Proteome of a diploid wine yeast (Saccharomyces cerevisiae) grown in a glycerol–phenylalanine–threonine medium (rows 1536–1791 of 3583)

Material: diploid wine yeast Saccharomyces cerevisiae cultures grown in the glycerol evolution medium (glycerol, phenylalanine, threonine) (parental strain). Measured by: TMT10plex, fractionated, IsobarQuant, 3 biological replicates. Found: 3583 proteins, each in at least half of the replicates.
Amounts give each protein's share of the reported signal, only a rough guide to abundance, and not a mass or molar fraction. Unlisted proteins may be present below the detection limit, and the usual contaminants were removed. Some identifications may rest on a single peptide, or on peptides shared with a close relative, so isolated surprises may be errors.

| gene | protein name | share (%) |
| --- | --- | --- |
| CCS1 | Superoxide dismutase 1 copper chaperone | 0.016 |
| HRB1 | Serine/arginine (SR)-type shuttling mRNA binding protein HRB1 | 0.016 |
| FPR4 | FK506-binding protein 4 | 0.016 |
| HEM3 | Porphobilinogen deaminase | 0.016 |
| THI6 | Thiamine biosynthetic bifunctional enzyme | 0.016 |
| OM14 | Mitochondrial outer membrane protein OM14 | 0.016 |
| SEC15 | Exocyst complex component SEC15 | 0.016 |
| HEM12 | Uroporphyrinogen decarboxylase | 0.016 |
| AIM39 | Altered inheritance of mitochondria protein 39, mitochondrial | 0.016 |
| AIM45 | Probable electron transfer flavoprotein subunit alpha, mitochondrial | 0.016 |
| TAF5 | SAGA complex/transcription factor TFIID complex subunit TAF5 | 0.016 |
| YPT32 | GTP-binding protein YPT32/YPT11 | 0.016 |
| MTF1 | Mitochondrial transcription factor 1 | 0.015 |
| SEC2 | Rab guanine nucleotide exchange factor SEC2 | 0.015 |
| DIM1 | Dimethyladenosine transferase | 0.015 |
| POM33 | Pore membrane protein of 33 kDa | 0.015 |
| URA10 | Orotate phosphoribosyltransferase 2 | 0.015 |
| MRPL50 | Large ribosomal subunit protein bL9m | 0.015 |
| TPK2 | cAMP-dependent protein kinase type 2 | 0.015 |
| UBR1 | E3 ubiquitin-protein ligase UBR1 | 0.015 |
| MSF1 | Phenylalanine--tRNA ligase, mitochondrial | 0.015 |
| ABD1 | mRNA cap guanine-N(7) methyltransferase | 0.015 |
| VPS30 | Vacuolar protein sorting-associated protein 30 | 0.015 |
| CEG1 | mRNA-capping enzyme subunit alpha | 0.015 |
| COX4 | Cytochrome c oxidase subunit 4, mitochondrial | 0.015 |
| YAK1 | Dual specificity protein kinase YAK1 | 0.015 |
| UBP3 | Ubiquitin carboxyl-terminal hydrolase 3 | 0.015 |
| SWI4 | Regulatory protein SWI4 | 0.015 |
| GYP1 | GTPase-activating protein GYP1 | 0.015 |
| BI3 | Cytochrome b mRNA maturase bI3 | 0.015 |
| LCB4 | Sphingoid long chain base kinase 4 | 0.015 |
| THI20 | Hydroxymethylpyrimidine/phosphomethylpyrimidine kinase THI20 | 0.015 |
| GTB1 | Glucosidase 2 subunit beta | 0.015 |
| BEM1 | Bud emergence protein 1 | 0.015 |
| TWF1 | Twinfilin-1 | 0.015 |
| MPD2 | Protein disulfide isomerase MPD2 | 0.015 |
| ALG12 | Dol-P-Man:Man(7)GlcNAc(2)-PP-Dol alpha-1,6-mannosyltransferase | 0.015 |
| NCA2 | Nuclear control of ATPase protein 2 | 0.015 |
| MET13 | Methylenetetrahydrofolate reductase 2 | 0.015 |
| HIS1 | ATP phosphoribosyltransferase | 0.015 |
| RPL7A | Large ribosomal subunit protein uL30A | 0.015 |
| SFB3 | SED5-binding protein 3 | 0.015 |
| PAN3 | PAN2-PAN3 deadenylation complex subunit PAN3 | 0.015 |
| YGR017W | Uncharacterized protein YGR017W | 0.015 |
| APD1 | Actin patches distal protein 1 | 0.015 |
| MOT2 | General negative regulator of transcription subunit 4 | 0.015 |
| ERG1 | Squalene epoxidase ERG1 | 0.015 |
| ECM29 | Proteasome component ECM29 | 0.015 |
| NHP10 | Non-histone protein 10 | 0.015 |
| FAT1 | Very long-chain fatty acid transport protein | 0.015 |
| YKT6 | Synaptobrevin homolog YKT6 | 0.015 |
| REE1 | Regulation of enolase protein 1 | 0.015 |
| TPK1 | cAMP-dependent protein kinase type 1 | 0.015 |
| KKQ8 | Probable serine/threonine-protein kinase KKQ8 | 0.015 |
| COQ6 | Ubiquinone biosynthesis monooxygenase COQ6, mitochondrial | 0.015 |
| MAD1 | Spindle assembly checkpoint component MAD1 | 0.015 |
| BUR6 | Negative cofactor 2 complex subunit alpha | 0.015 |
| URA5 | Orotate phosphoribosyltransferase 1 | 0.015 |
| ERP4 | Protein ERP4 | 0.015 |
| MRPL24 | Large ribosomal subunit protein bL28m | 0.015 |
| NOP6 | Nucleolar protein 6 | 0.015 |
| AAP1 | Alanine/arginine aminopeptidase | 0.015 |
| SOL4 | 6-phosphogluconolactonase 4 | 0.015 |
| YNL194C | Uncharacterized plasma membrane protein YNL194C | 0.015 |
| COQ5 | 2-methoxy-6-polyprenyl-1,4-benzoquinol methylase, mitochondrial | 0.015 |
| NUP133 | Nucleoporin NUP133 | 0.015 |
| RPL31A | Large ribosomal subunit protein eL31A | 0.015 |
| MRPL8 | Large ribosomal subunit protein bL17m | 0.015 |
| ITC1 | Imitation switch two complex protein 1 | 0.015 |
| YKL065W-A | Uncharacterized protein YKL065W-A | 0.015 |
| IMP4 | U3 small nucleolar ribonucleoprotein protein IMP4 | 0.015 |
| GRX8 | Glutaredoxin-8 | 0.015 |
| SEM1 | 26S proteasome complex subunit SEM1 | 0.015 |
| UBP1 | Ubiquitin carboxyl-terminal hydrolase 1 | 0.015 |
| HRI1 | Protein HRI1 | 0.015 |
| YIR035C | Uncharacterized oxidoreductase YIR035C | 0.015 |
| LRP1 | Exosome complex protein LRP1 | 0.015 |
| MAF1 | Repressor of RNA polymerase III transcription MAF1 | 0.014 |
| ROX3 | Mediator of RNA polymerase II transcription subunit 19 | 0.014 |
| COQ1 | Hexaprenyl pyrophosphate synthase, mitochondrial | 0.014 |
| DBP2 | ATP-dependent RNA helicase DBP2 | 0.014 |
| ACP1 | Acyl carrier protein, mitochondrial | 0.014 |
| VMA7 | V-type proton ATPase subunit F | 0.014 |
| MRP2 | Small ribosomal subunit protein uS14m | 0.014 |
| YHB1 | Flavohemoprotein | 0.014 |
| YDR476C | Uncharacterized protein YDR476C | 0.014 |
| YPT31 | GTP-binding protein YPT31/YPT8 | 0.014 |
| REB1 | DNA-binding protein REB1 | 0.014 |
| DUG2 | Probable di- and tripeptidase DUG2 | 0.014 |
| CTP1 | Tricarboxylate transport protein | 0.014 |
| IRC24 | Benzil reductase ((S)-benzoin forming) IRC24 | 0.014 |
| FMP27 | Protein FMP27, mitochondrial | 0.014 |
| FUB1 | Silencing boundary-establishment protein FUB1 | 0.014 |
| RRP17 | Ribosomal RNA-processing protein 17 | 0.014 |
| HSP30 | 30 kDa heat shock protein | 0.014 |
| YDL144C | Uncharacterized protein YDL144C | 0.014 |
| KTR3 | Probable mannosyltransferase KTR3 | 0.014 |
| MGR1 | Mitochondrial inner membrane i-AAA protease supercomplex subunit MGR1 | 0.014 |
| EFR3 | Protein EFR3 | 0.014 |
| COX1 | Cytochrome c oxidase subunit 1 | 0.014 |
| TIM21 | Mitochondrial import inner membrane translocase subunit TIM21 | 0.014 |
| MDL2 | ATP-dependent permease MDL2, mitochondrial | 0.014 |
| SAR1 | Small COPII coat GTPase SAR1 | 0.014 |
| YDL086W | Putative carboxymethylenebutenolidase | 0.014 |
| EXO84 | Exocyst complex component EXO84 | 0.014 |
| PLB1 | Lysophospholipase 1 | 0.014 |
| OYE3 | NADPH dehydrogenase 3 | 0.014 |
| RFC5 | Replication factor C subunit 5 | 0.014 |
| YPT52 | GTP-binding protein YPT52 | 0.014 |
| RCK2 | Serine/threonine-protein kinase RCK2 | 0.014 |
| UBX7 | UBX domain-containing protein 7 | 0.014 |
| APL3 | AP-2 complex subunit alpha | 0.014 |
| AZF1 | Transcription factor AZF1 | 0.014 |
| GCN2 | eIF-2-alpha kinase GCN2 | 0.014 |
| YDR109C | D-ribulokinase YDR109C | 0.014 |
| MUM2 | Protein MUM2 | 0.014 |
| ETT1 | Enhancer of translation termination 1 | 0.014 |
| REP1 | Partitioning protein REP1 | 0.014 |
| SWI6 | Regulatory protein SWI6 | 0.014 |
| POL12 | DNA polymerase alpha subunit B | 0.014 |
| NOP10 | H/ACA ribonucleoprotein complex subunit NOP10 | 0.014 |
| LYS21 | Homocitrate synthase, mitochondrial | 0.014 |
| TRZ1 | Ribonuclease Z | 0.014 |
| SCO2 | Protein SCO2, mitochondrial | 0.014 |
| PMT7 | Probable dolichyl-phosphate-mannose--protein mannosyltransferase 7 | 0.014 |
| MAK5 | ATP-dependent RNA helicase MAK5 | 0.014 |
| VTC1 | Vacuolar transporter chaperone complex subunit 1 | 0.014 |
| ERG12 | Mevalonate kinase | 0.014 |
| YRA2 | RNA annealing protein YRA2 | 0.014 |
| DPL1 | Sphingosine-1-phosphate lyase | 0.014 |
| PHO81 | Phosphate system positive regulatory protein PHO81 | 0.014 |
| TPM2 | Tropomyosin-2 | 0.014 |
| TAF4 | Transcription initiation factor TFIID subunit 4 | 0.014 |
| LSB5 | LAS seventeen-binding protein 5 | 0.014 |
| URE2 | Transcriptional regulator URE2 | 0.014 |
| SUA5 | Threonylcarbamoyl-AMP synthase | 0.014 |
| ATP19 | ATP synthase subunit K, mitochondrial | 0.014 |
| HGH1 | Protein HGH1 | 0.014 |
| SMB1 | Small nuclear ribonucleoprotein-associated protein B | 0.014 |
| MRX9 | MIOREX complex component 9 | 0.014 |
| BCP1 | Protein BCP1 | 0.014 |
| SNU13 | 13 kDa ribonucleoprotein-associated protein | 0.014 |
| DGA1 | Diacylglycerol O-acyltransferase 1 | 0.013 |
| CNB1 | Calcineurin subunit B | 0.013 |
| PEX7 | Peroxisomal targeting signal 2 receptor | 0.013 |
| NFU1 | NifU-like protein, mitochondrial | 0.013 |
| ERD2 | ER lumen protein-retaining receptor | 0.013 |
| TVP38 | Golgi apparatus membrane protein TVP38 | 0.013 |
| PWP1 | Periodic tryptophan protein 1 | 0.013 |
| TMA10 | Translation machinery-associated protein 10 | 0.013 |
| SNX4 | Sorting nexin-4 | 0.013 |
| TCB2 | Tricalbin-2 | 0.013 |
| RIM20 | pH-response regulator protein palA/RIM20 | 0.013 |
| DIP2 | U3 small nucleolar RNA-associated protein 12 | 0.013 |
| RPS29A | Small ribosomal subunit protein uS14A | 0.013 |
| MIC10 | MICOS complex subunit MIC10 | 0.013 |
| HAP1 | Heme-responsive zinc finger transcription factor HAP1 | 0.013 |
| GCD10 | tRNA (adenine(58)-N(1))-methyltransferase non-catalytic subunit TRM6 | 0.013 |
| CSE1 | Importin alpha re-exporter | 0.013 |
| LSM2 | LSM complex subunit LSM2 | 0.013 |
| APL6 | AP-3 complex subunit beta | 0.013 |
| SFH5 | Phosphatidylinositol transfer protein SFH5 | 0.013 |
| YLR361C-A | Uncharacterized protein YLR361C-A | 0.013 |
| SPT3 | SAGA complex subunit SPT3 | 0.013 |
| PRS2 | Ribose-phosphate pyrophosphokinase 2 | 0.013 |
| UTP5 | U3 small nucleolar RNA-associated protein 5 | 0.013 |
| TRX3 | Thioredoxin-3, mitochondrial | 0.013 |
| SNQ2 | Protein SNQ2 | 0.013 |
| GPI16 | GPI transamidase component GPI16 | 0.013 |
| NOB1 | 20S-pre-rRNA D-site endonuclease NOB1 | 0.013 |
| TUB2 | Tubulin beta chain | 0.013 |
| RML2 | Large ribosomal subunit protein uL2m | 0.013 |
| RSM19 | Small ribosomal subunit protein uS19m | 0.013 |
| MSC7 | Putative aldehyde dehydrogenase-like protein YHR039C | 0.013 |
| GRX3 | Monothiol glutaredoxin-3 | 0.013 |
| BMS1 | Ribosome biogenesis protein BMS1 | 0.013 |
| CMD1 | Calmodulin | 0.013 |
| BUD27 | Bud site selection protein 27 | 0.013 |
| NUP60 | Nucleoporin NUP60 | 0.013 |
| TRM5 | tRNA (guanine(37)-N(1))-methyltransferase | 0.013 |
| MNN5 | Alpha-1,2-mannosyltransferase MNN5 | 0.013 |
| BNA1 | 3-hydroxyanthranilate 3,4-dioxygenase | 0.013 |
| GDT1 | Divalent cation/proton antiporter GDT1 | 0.013 |
| VAC8 | Vacuolar protein 8 | 0.013 |
| GTO1 | Glutathione S-transferase omega-like 1 | 0.013 |
| HOS3 | Histone deacetylase HOS3 | 0.013 |
| GET3 | ATPase GET3 | 0.013 |
| TFB4 | General transcription and DNA repair factor IIH subunit TFB4 | 0.013 |
| XDJ1 | DnaJ protein homolog XDJ1 | 0.013 |
| BXI1 | Bax inhibitor 1 | 0.013 |
| IVY1 | Protein IVY1 | 0.013 |
| FOL2 | GTP cyclohydrolase 1 | 0.013 |
| MRPL13 | Large ribosomal subunit protein mL50 | 0.013 |
| URB1 | Nucleolar pre-ribosomal-associated protein 1 | 0.013 |
| EUG1 | Protein disulfide-isomerase EUG1 | 0.013 |
| SCH9 | Serine/threonine-protein kinase SCH9 | 0.013 |
| YGL082W | Uncharacterized protein YGL082W | 0.013 |
| TVP18 | Golgi apparatus membrane protein TVP18 | 0.013 |
| KXD1 | Biogenesis of lysosome-related organelles complex 1 subunit KXD1 | 0.013 |
| HCA4 | ATP-dependent RNA helicase HCA4 | 0.013 |
| DSE4 | Glucan endo-1,3-beta-D-glucosidase 1 | 0.013 |
| LIP2 | Octanoyltransferase, mitochondrial | 0.013 |
| YFR016C | Uncharacterized protein YFR016C | 0.013 |
| QCR6 | Cytochrome b-c1 complex subunit 6, mitochondrial | 0.013 |
| KCS1 | Inositol hexakisphosphate kinase 1 | 0.012 |
| FYV8 | Protein FYV8 | 0.012 |
| GCD1 | Translation initiation factor eIF2B subunit gamma | 0.012 |
| IMO32 | Probable alcohol acetyltransferase | 0.012 |
| ECM22 | Sterol regulatory element-binding protein ECM22 | 0.012 |
| RTC1 | Restriction of telomere capping protein 1 | 0.012 |
| LAG2 | Cullin-associated NEDD8-dissociated protein 1 homolog | 0.012 |
| NCR1 | NPC intracellular sterol transporter 1-related protein 1 | 0.012 |
| ARF2 | ADP-ribosylation factor 2 | 0.012 |
| RAP1 | DNA-binding protein RAP1 | 0.012 |
| SDH4 | Succinate dehydrogenase [ubiquinone] cytochrome b small subunit, mitochondrial | 0.012 |
| MCM5 | Minichromosome maintenance protein 5 | 0.012 |
| SEN2 | tRNA-splicing endonuclease subunit SEN2 | 0.012 |
| BNA6 | Nicotinate-nucleotide pyrophosphorylase [carboxylating] | 0.012 |
| MRP4 | Small ribosomal subunit protein uS2m | 0.012 |
| ROT2 | Glucosidase 2 subunit alpha | 0.012 |
| ALE1 | Lysophospholipid acyltransferase | 0.012 |
| SSP120 | Protein SSP120 | 0.012 |
| GIR2 | Protein GIR2 | 0.012 |
| SOF1 | Protein SOF1 | 0.012 |
| HAA1 | Transcriptional activator HAA1 | 0.012 |
| PST1 | Cell wall mannoprotein PST1 | 0.012 |
| AAD16 | Putative aryl-alcohol dehydrogenase AAD16 | 0.012 |
| GLC7 | Serine/threonine-protein phosphatase PP1-2 | 0.012 |
| RSM25 | Small ribosomal subunit protein mS23 | 0.012 |
| HSM3 | DNA mismatch repair protein HSM3 | 0.012 |
| URA3 | Orotidine 5'-phosphate decarboxylase | 0.012 |
| CDC34 | Ubiquitin-conjugating enzyme E2-34 kDa | 0.012 |
| WHI2 | Growth regulation protein | 0.012 |
| SMC2 | Structural maintenance of chromosomes protein 2 | 0.012 |
| PTR2 | Peptide transporter PTR2 | 0.012 |
| COX5A | Cytochrome c oxidase subunit 5A, mitochondrial | 0.012 |
| DBP5 | ATP-dependent RNA helicase DBP5 | 0.012 |
| KAE1 | tRNA N6-adenosine threonylcarbamoyltransferase | 0.012 |
| DUN1 | DNA damage response protein kinase DUN1 | 0.012 |
| DUF1 | DUB-associated factor 1 | 0.012 |
| TFG2 | Transcription initiation factor IIF subunit beta | 0.012 |
| YFH7 | ATP-dependent kinase YFH7 | 0.012 |
| MPE1 | Protein MPE1 | 0.012 |
| LCB2 | Serine palmitoyltransferase 2 | 0.012 |
| VMA6 | V-type proton ATPase subunit d | 0.012 |
| CDC73 | Cell division control protein 73 | 0.012 |
| DLD3 | D-2-hydroxyglutarate--pyruvate transhydrogenase DLD3 | 0.012 |
| ISM1 | Isoleucine--tRNA ligase, mitochondrial | 0.012 |
| RIM11 | Serine/threonine-protein kinase RIM11/MSD1 | 0.012 |
| COX8 | Cytochrome c oxidase subunit 8, mitochondrial | 0.012 |
| OCH1 | Initiation-specific alpha-1,6-mannosyltransferase | 0.012 |
| TFB1 | General transcription and DNA repair factor IIH subunit TFB1 | 0.012 |
| MRPL37 | Large ribosomal subunit protein mL54 | 0.012 |
| YGR026W | Uncharacterized membrane protein YGR026W | 0.012 |
| MHP1 | MAP-homologous protein 1 | 0.012 |
| RRT14 | Regulator of rDNA transcription protein 14 | 0.012 |